BCHE, Equus caballus butyrylcholinesterase (BCHE), mRNA. in Equus caballus

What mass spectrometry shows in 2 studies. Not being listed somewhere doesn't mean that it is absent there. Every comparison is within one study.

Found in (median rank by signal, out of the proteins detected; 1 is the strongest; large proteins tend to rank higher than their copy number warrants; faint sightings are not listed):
• left atrium — rank 2300 of 4500 (1 study)
• right atrium — rank 2700 of 4800 (1 study)

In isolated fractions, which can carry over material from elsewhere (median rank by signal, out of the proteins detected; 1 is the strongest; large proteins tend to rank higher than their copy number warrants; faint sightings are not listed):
• blood plasma, depleted of abundant proteins — rank 97 of 930 (1 study)